Title: Casein kinase I isoform epsilon (CSNK1E) in Homo sapiens [P49674] (entries 1 to 173 of 347)

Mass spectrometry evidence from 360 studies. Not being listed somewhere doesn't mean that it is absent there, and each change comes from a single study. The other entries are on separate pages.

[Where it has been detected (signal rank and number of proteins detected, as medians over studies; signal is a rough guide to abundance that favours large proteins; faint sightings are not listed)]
- hair shaft [#200 of 440 (1 study)]
- Flp-In T-REx 293 cells [#1100 of 8300 (1 study)]
- HEK293 Flp-In cells [#1100 of 8400 (1 study)]
- D283 Med cells [#1200 of 9600 (1 study)]
- Mast97 cells [#1300 of 8700 (1 study)]
- MAST109 cells [#1300 of 8700 (1 study)]
- KCNR cells [#1900 of 8700 (1 study)]
- NCI-H1568 cells [#1700 of 7200 (1 study)]
- SEM cells [#1900 of 8100 (1 study)]
- medulloblastoma tumor [#1900 of 8300 (1 study)]
- HFFF-TERT fibroblasts (Homo sapiens with human cytomegalovirus) [#1600 of 5800 (1 study)]
- stem cell-derived islets [#1400 of 4700 (1 study)]
- embryonic stem cells [#2100 of 9000 (3 studies, 2100 to 3600)]
- iPSC-derived neurons [#1900 of 6900 (5 studies, 1800 to 2400)]
- TIG-3 cells [#1800 of 6700 (1 study)]
- N/TERT-1 keratinocytes [#1900 of 6900 (1 study)]
- CD4+ T cells [#2100 of 7700 (1 study)]
- glioma stem cells [#1700 of 5300 (2 studies)]
- cortical plate [#1200 of 2600 (1 study)]
- brain [#1700 of 4700 (3 studies, 1600 to 2000)]
- pluripotent stem cell-derived neurons [#1600 of 4100 (1 study)]
- LUHMES cells [#1800 of 4700 (2 studies, 1500 to 2000)]
- neural stem cells [#2400 of 8400 (2 studies, 2000 to 2800)]
- hippocampal graft (Homo sapiens with Mus musculus) [#2300 of 7600 (1 study)]
- QBI-293 cells [#2300 of 7000 (1 study)]
- HaCaT cells [#2500 of 8400 (3 studies, 2100 to 3500)]
- pluripotent stem cells [#2000 of 5600 (1 study)]
- trophectoderm-like cells [#2500 of 8600 (1 study)]
- induced neurons [#2300 of 6700 (4 studies, 1700 to 3100)]
- brain organoids (Homo sapiens with Oropouche virus) [#2000 of 5200 (1 study)]
- iPSC-derived dopaminergic neurons [#2600 of 8800 (1 study)]
- T-REx-293 cells [#2400 of 7100 (2 studies, 2300 to 2400)]
- OV231 cells [#2400 of 7200 (1 study)]
- SCC61 cells [#1600 of 3300 (1 study)]
- SCaBER cells [#2100 of 5400 (1 study)]
- JSQ-3 cells [#1700 of 3300 (1 study)]
- HEK293 cells [#2500 of 6900 (30 studies, middle half 2300 to 2800)]
- differentiated neurons [#1700 of 3200 (1 study)]
- hippocampus [#2100 of 4800 (3 studies, 1800 to 2900)]
- BE(2)-C cells [#2600 of 7400 (1 study)]
- U-87 MG cells [#2700 of 7900 (2 studies, 2400 to 3000)]
- colon cancer cells [#2400 of 6100 (1 study)]
- OV81.2 cells [#2600 of 7200 (1 study)]
- HMy2.C1R cells [#2700 of 7700 (1 study)]
- iPSC-derived cardioids [#2100 of 4600 (1 study)]
- iPSC-derived cardiac cells [#2600 of 6800 (1 study)]
- prefrontal cortex [#2900 of 8500 (1 study)]
- SF188 cells [#1700 of 2800 (1 study)]
- SCC-25 cells [#1800 of 3300 (1 study)]
- GAMG cells [#2700 of 7400 (1 study)]
- medulloblastoma [#2800 of 7700 (2 studies, 1900 to 3700)]
- substantia nigra [#2300 of 5000 (2 studies, 2200 to 2300)]
- LNCaP cells [#3000 of 8800 (1 study)]
- IMR-90 cells [#2800 of 7500 (1 study)]
- Merkel cell carcinoma xenograft tumor (Homo sapiens with Mus musculus) [#3300 of 11000 (1 study)]
- HEK293T cells [#2500 of 6000 (32 studies, middle half 2000 to 3300)]
- HSC-6 cells [#1900 of 3200 (1 study)]
- cerebral organoids [#2700 of 6800 (5 studies, 2000 to 4200)]
- cerebral cortex [#2500 of 5600 (3 studies, 2400 to 3500)]
- induced pluripotent stem cells [#2900 of 7800 (11 studies, middle half 2200 to 3200)]
- SQ20B cells [#1900 of 3200 (1 study)]
- MEL202 R625G-DEG cells [#3000 of 7900 (1 study)]
- OVCAR-3 cells [#3100 of 8700 (2 studies, 2700 to 3600)]
- NCI-H660 cells [#3300 of 9500 (1 study)]
- ventricular zone [#1700 of 2600 (1 study)]
- LPS141 cells [#2800 of 6600 (1 study)]
- THP-1 macrophages (Homo sapiens with Vaccinia virus) [#2900 of 7200 (1 study)]
- HD-MB03 cells [#2200 of 4300 (2 studies, 1700 to 2700)]
- craniopharyngioma [#2000 of 3600 (1 study)]
- A549-ACE2 cells [#2400 of 5100 (1 study)]
- Ewing sarcoma xenograft tumors (Homo sapiens with Mus musculus) [#2600 of 5600 (1 study)]
- trophoblast stem cells [#2300 of 4400 (1 study)]
- cortical organoids [#2500 of 5400 (2 studies, 2400 to 2700)]
- MRC-5 cells [#2100 of 3500 (1 study)]
- white matter [#2200 of 4000 (2 studies, 720 to 3700)]
- neuroblastoma cells [#2200 of 3800 (1 study)]
- SK-N-BE(2) cells [#2800 of 6600 (2 studies, 2400 to 3300)]
- temporal cortex [#2600 of 5300 (1 study)]
- HFFF-TERT fibroblasts [#3000 of 6900 (2 studies, 2700 to 3400)]
- HFFF-TERT fibroblasts (Homo sapiens with Vaccinia virus) [#3000 of 6900 (2 studies, 2900 to 3200)]
- neural progenitor cells [#3200 of 7500 (2 studies, 3000 to 3300)]
- HAP1 cells [#3100 of 7300 (4 studies, 2500 to 4800)]
- epidermal keratinocytes [#2100 of 3400 (2 studies, 1900 to 2300)]
- gastric cancer cell lines [#3200 of 7500 (1 study)]
- NALM-6 cells [#3300 of 8100 (1 study)]
- CA1 region of hippocampus [#2700 of 5300 (1 study)]
- SK-MEL-2 cells [#3000 of 6600 (1 study)]
- endothelial colony forming cells [#3400 of 8300 (1 study)]
- umbilical vein endothelial cells [#3000 of 6500 (1 study)]
- SH-SY5Y cells [#3300 of 8000 (10 studies, middle half 2400 to 3700)]
- neuroepithelial stem cells [#2100 of 3200 (1 study)]
- A549-ACE2 cells (Homo sapiens with Severe acute respiratory syndrome coronavirus 2) [#2700 of 5200 (1 study)]
- UM-UC-3 cells [#2700 of 5200 (1 study)]
- NCI-H2030 cells [#2800 of 5600 (2 studies, 2100 to 3600)]
- cholangiocytes [#3300 of 7500 (1 study)]
- OVCAR-8 cells [#3000 of 6300 (2 studies, 2700 to 3300)]
- temporal lobe [#2300 of 3800 (1 study)]
- MFM223 and MDA-MB-231 cells [#3200 of 6900 (1 study)]
- RKO cells [#3200 of 7000 (5 studies, 2000 to 4800)]
- Jurkat cells [#3300 of 7500 (7 studies, 2800 to 3900)]
- kidney tubules [#2700 of 5000 (1 study)]
- organotypic epidermis [#3200 of 6700 (1 study)]
- tumor pericytes [#2900 of 5600 (1 study)]
- occipital cortex [#2400 of 3800 (1 study)]
- lymphoma cell lines [#3700 of 9100 (1 study)]
- cancer cell lines [#3400 of 7300 (1 study)]
- HT-1080 cells [#3600 of 8200 (3 studies, 3000 to 5000)]
- embryoid bodies [#3400 of 7200 (1 study)]
- A2780 cells [#3400 of 7600 (2 studies, 3300 to 3600)]
- cardiac endothelial cells [#3600 of 8400 (1 study)]
- SK-N-BE(2) cells (Homo sapiens with Human alphaherpesvirus 3) [#3000 of 5600 (1 study)]
- MCF-7 cells [#3600 of 7900 (4 studies, 2700 to 3900)]
- SK-BR-3 cells [#3000 of 5700 (2 studies, 2700 to 3400)]
- LGG275 astrocytoma cells [#2900 of 5300 (1 study)]
- DLD-1 cells [#3900 of 9300 (2 studies, 3800 to 4000)]
- PC-3 cells [#3700 of 8300 (2 studies, 3200 to 4200)]
- glioblastoma [#3700 of 8300 (2 studies, 3000 to 4500)]
- HFFF-TERT fibroblasts (Homo sapiens with Human betaherpesvirus 5) [#3600 of 7800 (1 study)]
- OCI-AML2 cells [#2700 of 4400 (1 study)]
- brain endothelial cells [#3800 of 8500 (1 study)]
- ChiPS4 cells [#2600 of 3900 (1 study)]
- HCT-15 cells [#3000 of 5400 (1 study)]
- T-ALL cells [#3600 of 7500 (1 study)]
- iPSC-derived cardiomyocytes [#3300 of 6400 (4 studies, 2900 to 3500)]
- perirhinal cortex [#2900 of 4900 (1 study)]
- VCaP cells [#3500 of 7100 (1 study)]
- GSC456 glioblastoma stem cells [#3500 of 7000 (1 study)]
- cultured breast cell line [#3500 of 6900 (1 study)]
- MM.1S cells [#3700 of 7600 (2 studies, 3000 to 4400)]
- mesenchymal stem cells [#3400 of 6300 (1 study)]
- N/TERT keratinocytes [#2900 of 4700 (1 study)]
- ARPE-19 cells [#3500 of 6600 (2 studies, 3300 to 3600)]
- lung endothelial cells [#4000 of 8500 (1 study)]
- valve interstitial cells [#3700 of 7600 (1 study)]
- aortic endothelial cells [#4000 of 8600 (1 study)]
- Flp-In 293 cells [#3800 of 7700 (1 study)]
- prostate cancer cells [#3900 of 8400 (2 studies, 3700 to 4200)]
- BT-549 cells [#3700 of 7200 (2 studies, 3000 to 4400)]
- K562 cells [#3800 of 7700 (7 studies, 3100 to 5200)]
- HepG2 cells [#3900 of 8000 (4 studies, 2600 to 5500)]
- OECM-1 cells [#3600 of 6700 (1 study)]
- blood outgrowth endothelial cells [#4000 of 8300 (1 study)]
- HCT116 cells [#3500 of 6600 (10 studies, middle half 3300 to 4500)]
- HT-29 cells [#4200 of 9400 (2 studies, 3900 to 4500)]
- 143B cells [#2900 of 4500 (1 study)]
- SUM159PT cells [#3400 of 6000 (2 studies, 2900 to 3900)]
- breast tumor [#3100 of 4900 (1 study)]
- MV4-11 cells [#4000 of 8400 (2 studies)]
- A673 cells [#3500 of 6300 (1 study)]
- liver endothelial cells [#4000 of 8400 (1 study)]
- kidney endothelial cells [#4100 of 8500 (1 study)]
- Kasumi-1 cells [#3000 of 4500 (1 study)]
- brain microvascular endothelial cells [#3600 of 6500 (2 studies, 3200 to 3900)]
- iPSC-derived retinal pigment epithelium [#3900 of 7600 (1 study)]
- SKOV3-IP1 cells [#3500 of 6300 (1 study)]
- BT40 cells [#3000 of 4600 (1 study)]
- T47D cells [#3700 of 6900 (1 study)]
- MDA-MB-231 cells [#4100 of 8200 (6 studies, 2600 to 6100)]
- iPSC-derived cardiomyocyte differentiation culture [#3000 of 4400 (1 study)]
- fibroblasts (Homo sapiens with human cytomegalovirus) [#3700 of 6600 (1 study)]
- HUVEC [#4300 of 8900 (2 studies, 4100 to 4400)]
- U937 cells [#3000 of 4400 (1 study)]
- endothelial cells [#3000 of 4300 (1 study)]
- A375 cells [#4100 of 8000 (5 studies, 2800 to 5000)]
- entorhinal cortex [#3200 of 4800 (1 study)]
- MCF10A cells [#3800 of 6800 (4 studies, 3500 to 4400)]
- LX-2 cells [#4000 of 7300 (2 studies, 3900 to 4000)]
- SK-MEL-28 cells [#4800 of 11000 (1 study)]
- interventricular septum [#3400 of 5400 (1 study)]
- differentiated neural progenitor cells [#3600 of 5900 (1 study)]
- dermal microvascular endothelial cells [#3800 of 6700 (2 studies, 3000 to 4700)]
- MIA PaCa-2 cells [#4300 of 8600 (1 study)]
- K029A cells [#3700 of 6300 (1 study)]